# Staphylococcus aureus SAUSA300_0593 (Cytosolic protein) [A0A0H2XIK9]

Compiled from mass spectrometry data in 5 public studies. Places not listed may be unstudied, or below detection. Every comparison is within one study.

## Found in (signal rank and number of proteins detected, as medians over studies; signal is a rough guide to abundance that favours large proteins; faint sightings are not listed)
  cultured cells  #600 of 1500 (5 studies, 340 to 800)

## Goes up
  Staphylococcus aureus USA300 LAC wild-type cells grown in TSB | 500 µM 2,2-dipyridyl (6 h) vs untreated | 1.7x (n=3)

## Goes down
  cells of Staphylococcus aureus USA300 LAC grown in TSB | 16 h vs 3 h of growth | 1.5x (n=4)
  Staphylococcus aureus JE2 (MRSA) cultures grown on agar | growth on bovine serum vs growth on BHI | 2.7x (n=5)
  Staphylococcus aureus JE2 (MRSA) cultures grown on agar | growth in milk vs growth on BHI | 1.9x (n=5)